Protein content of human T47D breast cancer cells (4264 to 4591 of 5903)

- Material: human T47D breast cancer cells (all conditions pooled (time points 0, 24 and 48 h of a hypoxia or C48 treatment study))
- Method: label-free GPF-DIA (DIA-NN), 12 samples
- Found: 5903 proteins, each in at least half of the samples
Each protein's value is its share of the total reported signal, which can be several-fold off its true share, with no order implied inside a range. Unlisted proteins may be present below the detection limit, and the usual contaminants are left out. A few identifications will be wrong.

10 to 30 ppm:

| gene | protein |
| --- | --- |
| ABCA2 | ATP-binding cassette sub-family A member 2 |
| ACAD10 | Acyl-CoA dehydrogenase family member 10 |
| ACAD11 | Acyl-CoA dehydrogenase family member 11 |
| ACBD6 | Acyl-CoA-binding domain-containing protein 6 |
| ADD3 | Gamma-adducin |
| ADPGK | ADP-dependent glucokinase |
| AGO2 | Protein argonaute-2 |
| AGPAT5 | 1-acyl-sn-glycerol-3-phosphate acyltransferase epsilon |
| ALG10/ALG10B | Dol-P-Glc:Glc(2)Man(9)GlcNAc(2)-PP-Dol alpha-1,2-glucosyltransferase |
| ALG8 | Dolichyl pyrophosphate Glc1Man9GlcNAc2 alpha-1,3-glucosyltransferase |
| ANAPC2 | Anaphase-promoting complex subunit 2 |
| ANKMY2 | Ankyrin repeat and MYND domain-containing protein 2 |
| AP1S2 | AP-1 complex subunit sigma-2 |
| AP5Z1 | AP-5 complex subunit zeta-1 |
| APIP | Methylthioribulose-1-phosphate dehydratase |
| APOBEC3B | DNA dC->dU-editing enzyme APOBEC-3B |
| ARFGAP3 | ADP-ribosylation factor GTPase-activating protein 3 |
| ARG2 | Arginase-2, mitochondrial |
| ARHGAP27 | Rho GTPase-activating protein 27 |
| ARHGEF17 | Rho guanine nucleotide exchange factor 17 |
| ARID4B | AT-rich interactive domain-containing protein 4B |
| ARIH2 | E3 ubiquitin-protein ligase ARIH2 |
| ASAH1 | Acid ceramidase |
| ATF1 | Cyclic AMP-dependent transcription factor ATF-1 |
| ATG2B | Autophagy-related protein 2 homolog B |
| BAK1 | Bcl-2 homologous antagonist/killer |
| BCKDHB | 2-oxoisovalerate dehydrogenase subunit beta, mitochondrial |
| BICD2 | Protein bicaudal D homolog 2 |
| BIRC2 | Baculoviral IAP repeat-containing protein 2 |
| BLOC1S5 | Biogenesis of lysosome-related organelles complex 1 subunit 5 |
| BNIP2 | BCL2/adenovirus E1B 19 kDa protein-interacting protein 2 |
| BRAP | BRCA1-associated protein |
| BRD2 | Bromodomain-containing protein 2 |
| C1orf198 | Uncharacterized protein C1orf198 |
| C2CD5 | C2 domain-containing protein 5 |
| C6orf132 | Uncharacterized protein C6orf132 |
| C6orf47 | Uncharacterized protein C6orf47 |
| C7orf25 | UPF0415 protein C7orf25 |
| CAMLG | Guided entry of tail-anchored proteins factor CAMLG |
| CARMIL1 | F-actin-uncapping protein LRRC16A |
| CARS2 | Probable cysteine--tRNA ligase, mitochondrial |
| CCDC117 | Coiled-coil domain-containing protein 117 |
| CCDC134 | Coiled-coil domain-containing protein 134 |
| CCNA2 | Cyclin-A2 |
| CDAN1 | Codanin-1 |
| CDC42BPA | Serine/threonine-protein kinase MRCK alpha |
| CDC42BPG | Serine/threonine-protein kinase MRCK gamma |
| CDCA5 | Sororin |
| CENPS | Centromere protein S |
| CEP131 | Centrosomal protein of 131 kDa |
| CETN3 | Centrin-3 |
| CHD8 | Chromodomain-helicase-DNA-binding protein 8 |
| CHDH | Choline dehydrogenase, mitochondrial |
| CHMP4C | Charged multivesicular body protein 4c |
| CHMP6 | Charged multivesicular body protein 6 |
| CIB1 | Calcium and integrin-binding protein 1 |
| CKAP2 | Cytoskeleton-associated protein 2 |
| CLN6 | Ceroid-lipofuscinosis neuronal protein 6 |
| CMC2 | COX assembly mitochondrial protein 2 homolog |
| CNNM3 | Metal transporter CNNM3 |
| CRTC2 | CREB-regulated transcription coactivator 2 |
| CRYL1 | Lambda-crystallin homolog |
| CSNK1G1 | Casein kinase I isoform gamma-1 |
| CTU1 | Cytoplasmic tRNA 2-thiolation protein 1 |
| CTU2 | Cytoplasmic tRNA 2-thiolation protein 2 |
| CUEDC1 | CUE domain-containing protein 1 |
| CXADR | Coxsackievirus and adenovirus receptor |
| CYBRD1 | Plasma membrane ascorbate-dependent reductase CYBRD1 |
| DCP1A | mRNA-decapping enzyme 1A |
| DERL2 | Derlin-2 |
| DGKA | Diacylglycerol kinase alpha |
| DGKZ | Diacylglycerol kinase zeta |
| DHX57 | Putative ATP-dependent RNA helicase DHX57 |
| DIP2A | Disco-interacting protein 2 homolog A |
| DIS3L2 | DIS3-like exonuclease 2 |
| DMAC2L | ATP synthase subunit s, mitochondrial |
| DNAJA4 | DnaJ homolog subfamily A member 4 |
| DNAJB12 | DnaJ homolog subfamily B member 12 |
| DNAJC30 | DnaJ homolog subfamily C member 30, mitochondrial |
| DPH2 | 2-(3-amino-3-carboxypropyl)histidine synthase subunit 2 |
| DPY19L1 | Protein C-mannosyl-transferase DPY19L1 |
| DST | Dystonin |
| DTNBP1 | Dysbindin |
| DYNC2H1 | Cytoplasmic dynein 2 heavy chain 1 |
| EEF2K | Eukaryotic elongation factor 2 kinase |
| EGLN1 | Egl nine homolog 1 |
| ERCC3 | General transcription and DNA repair factor IIH helicase/translocase subunit XPB |
| ERCC4 | DNA repair endonuclease XPF |
| ERCC6 | DNA excision repair protein ERCC-6 |
| ESF1 | ESF1 homolog |
| FADD | FAS-associated death domain protein |
| FAM107B | Protein FAM107B |
| FAM111A | Serine protease FAM111A |
| FAM133B | Protein FAM133B |
| FBXO7 | F-box only protein 7 |
| FBXO9 | F-box only protein 9 |
| FCSK | L-fucose kinase |
| FERMT1 | Fermitin family homolog 1 |
| FMR1 | Fragile X messenger ribonucleoprotein 1 |
| FTSJ1 | tRNA (cytidine(32)/guanosine(34)-2'-O)-methyltransferase |
| GALM | Galactose mutarotase |
| GALNS | N-acetylgalactosamine-6-sulfatase |
| GALNT1 | Polypeptide N-acetylgalactosaminyltransferase 1 |
| GCAT | 2-amino-3-ketobutyrate coenzyme A ligase, mitochondrial |
| GCLM | Glutamate--cysteine ligase regulatory subunit |
| GGA3 | ADP-ribosylation factor-binding protein GGA3 |
| GNE | Bifunctional UDP-N-acetylglucosamine 2-epimerase/N-acetylmannosamine kinase |
| GORASP1 | Golgi reassembly-stacking protein 1 |
| GPN3 | GPN-loop GTPase 3 |
| GRN | Progranulin |
| GTF2E2 | Transcription initiation factor IIE subunit beta |
| HAUS5 | HAUS augmin-like complex subunit 5 |
| HAUS6 | HAUS augmin-like complex subunit 6 |
| HEATR5B | HEAT repeat-containing protein 5B |
| HECTD3 | E3 ubiquitin-protein ligase HECTD3 |
| HELZ | Probable helicase with zinc finger domain |
| HLCS | Biotin--protein ligase |
| HMMR | Hyaluronan mediated motility receptor |
| HOMER1 | Homer protein homolog 1 |
| HPS3 | BLOC-2 complex member HPS3 |
| HRAS | GTPase HRas |
| HUS1 | Checkpoint protein HUS1 |
| IFT81 | Intraflagellar transport protein 81 homolog |
| IMPA2 | Inositol monophosphatase 2 |
| INTS10 | Integrator complex subunit 10 |
| IQGAP3 | Ras GTPase-activating-like protein IQGAP3 |
| KCMF1 | E3 ubiquitin-protein ligase KCMF1 |
| KDM4B | Lysine-specific demethylase 4B |
| KIFAP3 | Kinesin-associated protein 3 |
| KYAT1 | Kynurenine--oxoglutarate transaminase 1 |
| LETMD1 | LETM1 domain-containing protein 1 |
| LGALS8 | Galectin-8 |
| LIN9 | Protein lin-9 homolog |
| LMO7 | LIM domain only protein 7 |
| LPCAT4 | Lysophospholipid acyltransferase LPCAT4 |
| LYRM2 | LYR motif-containing protein 2 |
| MACF1 | Microtubule-actin cross-linking factor 1, isoforms 1/2/3/4/5 |
| MAP3K7 | Mitogen-activated protein kinase kinase kinase 7 |
| MAP7D1 | MAP7 domain-containing protein 1 |
| MAPK9 | Mitogen-activated protein kinase 9 |
| MARK3 | MAP/microtubule affinity-regulating kinase 3 |
| MBOAT1 | Membrane-bound glycerophospholipid O-acyltransferase 1 |
| MCM3AP | Germinal-center associated nuclear protein |
| MCRIP1 | Mapk-regulated corepressor-interacting protein 1 |
| MED12 | Mediator of RNA polymerase II transcription subunit 12 |
| MED4 | Mediator of RNA polymerase II transcription subunit 4 |
| METTL15 | 12S rRNA N(4)-cytidine methyltransferase METTL15 |
| METTL16 | RNA N(6)-adenosine-methyltransferase METTL16 |
| METTL5 | rRNA N(6)-adenosine-methyltransferase METTL5 |
| MGAT1 | Alpha-1,3-mannosyl-glycoprotein 2-beta-N-acetylglucosaminyltransferase |
| MICALL1 | MICAL-like protein 1 |
| MIOS | GATOR2 complex protein MIOS |
| MIS18A | Protein Mis18-alpha |
| MORC3 | MORC family CW-type zinc finger protein 3 |
| MOSPD2 | Motile sperm domain-containing protein 2 |
| MPHOSPH6 | M-phase phosphoprotein 6 |
| MPRIP | Myosin phosphatase Rho-interacting protein |
| MRPL30 | Large ribosomal subunit protein uL30m |
| MSMO1 | Methylsterol monooxygenase 1 |
| MTFR1 | Mitochondrial fission regulator 1 |
| MYO5A | Unconventional myosin-Va |
| MZB1 | Marginal zone B- and B1-cell-specific protein |
| NAT14 | Probable N-acetyltransferase 14 |
| NCAPD3 | Condensin-2 complex subunit D3 |
| NDUFA7 | NADH dehydrogenase [ubiquinone] 1 alpha subcomplex subunit 7 |
| NFKBIA | NF-kappa-B inhibitor alpha |
| NKTR | NK-tumor recognition protein |
| NPC1 | NPC intracellular cholesterol transporter 1 |
| NPRL3 | GATOR1 complex protein NPRL3 |
| NR2F2 | COUP transcription factor 2 |
| NSRP1 | Nuclear speckle splicing regulatory protein 1 |
| NSUN6 | tRNA (cytosine(72)-C(5))-methyltransferase NSUN6 |
| NUDT3 | Diphosphoinositol polyphosphate phosphohydrolase 1 |
| OARD1 | ADP-ribose glycohydrolase OARD1 |
| OCRL | Inositol polyphosphate 5-phosphatase OCRL |
| OPLAH | 5-oxoprolinase |
| ORC2 | Origin recognition complex subunit 2 |
| PAFAH2 | Platelet-activating factor acetylhydrolase 2, cytoplasmic |
| PANK2 | Pantothenate kinase 2, mitochondrial |
| PANK4 | 4'-phosphopantetheine phosphatase |
| PARD3 | Partitioning defective 3 homolog |
| PARVA | Alpha-parvin |
| PCF11 | Pre-mRNA cleavage complex 2 protein Pcf11 |
| PDK3 | [Pyruvate dehydrogenase (acetyl-transferring)] kinase isozyme 3, mitochondrial |
| PDXP | Chronophin |
| PDZD11 | PDZ domain-containing protein 11 |
| PEG10 | Retrotransposon-derived protein PEG10 |
| PGS1 | CDP-diacylglycerol--glycerol-3-phosphate 3-phosphatidyltransferase, mitochondrial |
| PHACTR1 | Phosphatase and actin regulator 1 |
| PI4KA | Phosphatidylinositol 4-kinase alpha |
| PI4KB | Phosphatidylinositol 4-kinase beta |
| PIK3C2A | Phosphatidylinositol 4-phosphate 3-kinase C2 domain-containing subunit alpha |
| PIK3CA | Phosphatidylinositol 4,5-bisphosphate 3-kinase catalytic subunit alpha isoform |
| PIK3CB | Phosphatidylinositol 4,5-bisphosphate 3-kinase catalytic subunit beta isoform |
| PKP4 | Plakophilin-4 |
| PLA2G15 | Lysosomal phospholipase A and acyltransferase |
| PLAAT3 | Phospholipase A and acyltransferase 3 |
| PNPLA6 | Patatin-like phospholipase domain-containing protein 6 |
| POLD4 | DNA polymerase delta subunit 4 |
| POLE | DNA polymerase epsilon catalytic subunit A |
| PON3 | Serum paraoxonase/lactonase 3 |
| PPIL2 | RING-type E3 ubiquitin-protein ligase PPIL2 |
| PPM1B | Protein phosphatase 1B |
| PPM1H | Protein phosphatase 1H |
| PPM1L | Protein phosphatase 1L |
| PRKAB1 | 5'-AMP-activated protein kinase subunit beta-1 |
| PRKRIP1 | PRKR-interacting protein 1 |
| PRPF18 | Pre-mRNA-splicing factor 18 |
| PSTPIP2 | Proline-serine-threonine phosphatase-interacting protein 2 |
| PTGR3 | Prostaglandin reductase 3 |
| PUS7 | Pseudouridylate synthase 7 homolog |
| PVR | Poliovirus receptor |
| Q6ZSR9 | Uncharacterized protein FLJ45252 |
| RAB24 | Ras-related protein Rab-24 |
| RAD1 | Cell cycle checkpoint protein RAD1 |
| RAD17 | Cell cycle checkpoint protein RAD17 |
| RAD51 | DNA repair protein RAD51 homolog 1 |
| RALGPS2 | Ras-specific guanine nucleotide-releasing factor RalGPS2 |
| RANBP6 | Ran-binding protein 6 |
| RBBP6 | E3 ubiquitin-protein ligase RBBP6 |
| RBM15B | Putative RNA-binding protein 15B |
| RBPMS | RNA-binding protein with multiple splicing |
| RELCH | RAB11-binding protein RELCH |
| RFX5 | DNA-binding protein RFX5 |
| RMC1 | Regulator of MON1-CCZ1 complex |
| RMI2 | RecQ-mediated genome instability protein 2 |
| RMND5A | E3 ubiquitin-protein transferase RMND5A |
| RNF123 | E3 ubiquitin-protein ligase RNF123 |
| RNF169 | E3 ubiquitin-protein ligase RNF169 |
| RNF181 | E3 ubiquitin-protein ligase RNF181 |
| RPP40 | Ribonuclease P protein subunit p40 |
| RPUSD4 | Pseudouridylate synthase RPUSD4, mitochondrial |
| RRAS2 | Ras-related protein R-Ras2 |
| RSL24D1 | Probable ribosome biogenesis protein RLP24 |
| RUNDC1 | RUN domain-containing protein 1 |
| S100A4 | Protein S100-A4 |
| SCAF11 | Protein SCAF11 |
| SCFD2 | Sec1 family domain-containing protein 2 |
| SCPEP1 | Retinoid-inducible serine carboxypeptidase |
| SCRN3 | Secernin-3 |
| SEC11C | Signal peptidase complex catalytic subunit SEC11C |
| SELENOM | Selenoprotein M |
| SELENOO | Protein adenylyltransferase SelO, mitochondrial |
| SELENOS | Selenoprotein S |
| SEPHS2 | Selenide, water dikinase 2 |
| SFSWAP | Splicing factor, suppressor of white-apricot homolog |
| SFXN4 | Sideroflexin-4 |
| SGF29 | SAGA-associated factor 29 |
| SHARPIN | Sharpin |
| SLAIN2 | SLAIN motif-containing protein 2 |
| SLC12A7 | Solute carrier family 12 member 7 |
| SLC19A1 | Reduced folate transporter |
| SLC25A15 | Mitochondrial ornithine transporter 1 |
| SLC25A44 | Solute carrier family 25 member 44 |
| SLC35A1 | CMP-sialic acid transporter |
| SLC38A1 | Sodium-coupled neutral amino acid symporter 1 |
| SLC38A2 | Sodium-coupled neutral amino acid symporter 2 |
| SLFN11 | Schlafen family member 11 |
| SLU7 | Pre-mRNA-splicing factor SLU7 |
| SMARCAD1 | SWI/SNF-related matrix-associated actin-dependent regulator of chromatin subfamily A containing DEAD/H box 1 |
| SMC6 | Structural maintenance of chromosomes protein 6 |
| SMG5 | Nonsense-mediated mRNA decay factor SMG5 |
| SMG9 | Nonsense-mediated mRNA decay factor SMG9 |
| SPC25 | Kinetochore protein Spc25 |
| SPECC1L | Cytospin-A |
| SPG11 | Spatacsin |
| SPTY2D1 | Protein SPT2 homolog |
| SRCAP | Helicase SRCAP |
| STX16 | Syntaxin-16 |
| STX18 | Syntaxin-18 |
| SUDS3 | Sin3 histone deacetylase corepressor complex component SDS3 |
| SUOX | Sulfite oxidase, mitochondrial |
| SYNRG | Synergin gamma |
| TAF6L | TAF6-like RNA polymerase II p300/CBP-associated factor-associated factor 65 kDa subunit 6L |
| TANC1 | Protein TANC1 |
| TASOR | Protein TASOR |
| TATDN3 | Deoxyribonuclease TATDN3 |
| TBC1D22A | TBC1 domain family member 22A |
| TBC1D4 | TBC1 domain family member 4 |
| TBCK | TBC domain-containing protein kinase-like protein |
| TBP | TATA-box-binding protein |
| TENM3 | Teneurin-3 |
| TEX10 | Testis-expressed protein 10 |
| TFAP2A | Transcription factor AP-2-alpha |
| TFIP11 | Tuftelin-interacting protein 11 |
| THNSL1 | Threonine synthase-like 1 |
| TLCD4 | TLC domain-containing protein 4 |
| TMEM135 | Transmembrane protein 135 |
| TMEM160 | Transmembrane protein 160 |
| TMEM186 | Transmembrane protein 186 |
| TNIK | TRAF2 and NCK-interacting protein kinase |
| TOP3A | DNA topoisomerase 3-alpha |
| TRABD | TraB domain-containing protein |
| TRADD | Tumor necrosis factor receptor type 1-associated DEATH domain protein |
| TRIM33 | E3 ubiquitin-protein ligase TRIM33 |
| TRIM47 | E3 ubiquitin-protein ligase TRIM47 |
| TRIM56 | E3 ubiquitin-protein ligase TRIM56 |
| TRIT1 | tRNA dimethylallyltransferase |
| TRMT1 | tRNA (guanine(26)-N(2))-dimethyltransferase |
| TRMT61A | tRNA (adenine(58)-N(1))-methyltransferase catalytic subunit TRMT61A |
| TRUB1 | Pseudouridylate synthase TRUB1 |
| TSR3 | 18S rRNA aminocarboxypropyltransferase |
| TTC9 | Tetratricopeptide repeat protein 9A |
| TUBGCP4 | Gamma-tubulin complex component 4 |
| TUSC3 | Dolichyl-diphosphooligosaccharide--protein glycosyltransferase subunit TUSC3 |
| UBP1 | Upstream-binding protein 1 |
| UBR1 | E3 ubiquitin-protein ligase UBR1 |
| UBTD2/UBTD1 | Ubiquitin domain-containing protein 2 |
| URB1 | Nucleolar pre-ribosomal-associated protein 1 |
| URB2 | Unhealthy ribosome biogenesis protein 2 homolog |
| UTP25 | U3 small nucleolar RNA-associated protein 25 homolog |
| UXT | Protein UXT |
| VEZT | Vezatin |
| VMA22 | Vacuolar ATPase assembly protein VMA22 |
| WAC | WW domain-containing adapter protein with coiled-coil |
| WDR4 | tRNA (guanine-N(7)-)-methyltransferase non-catalytic subunit WDR4 |
| WDR44 | WD repeat-containing protein 44 |
| WDR46 | WD repeat-containing protein 46 |
| WTAP | Pre-mRNA-splicing regulator WTAP |
| WWP2 | NEDD4-like E3 ubiquitin-protein ligase WWP2 |
| XXYLT1 | Xyloside xylosyltransferase 1 |
| XYLT2 | Xylosyltransferase 2 |
| YEATS4 | YEATS domain-containing protein 4 |
| ZC3H7A | Zinc finger CCCH domain-containing protein 7A |
| ZC3HAV1L | Zinc finger CCCH-type antiviral protein 1-like |
| ZFYVE1 | Zinc finger FYVE domain-containing protein 1 |
| ZMYM3 | Zinc finger MYM-type protein 3 |
| ZNHIT6 | Box C/D snoRNA protein 1 |